# Glycine max GLYMA_11G105900 CSD domain-containing protein [A0A0R0HF66]

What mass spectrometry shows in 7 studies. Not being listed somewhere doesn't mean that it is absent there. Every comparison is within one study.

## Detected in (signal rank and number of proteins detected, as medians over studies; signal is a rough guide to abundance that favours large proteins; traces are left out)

- seed: no. 250 of 3500 (1 study)
- radicle: no. 280 of 3100 (1 study)
- alternative protein food: no. 520 of 4300 (1 study)
- root: no. 620 of 5500 (1 study)
- tempeh (microbial community with Glycine max): no. 350 of 1100 (1 study)
- leaf: no. 690 of 1300 (2 studies, 570 to 810)
- leaf (Glycine max with Tetranychus urticae): no. 580 of 840 (1 study)

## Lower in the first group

- low phosphate vs high phosphate, in first trifoliate leaves of soybean (Williams 82) seedlings grown hydroponically: 1.6-fold (n=3)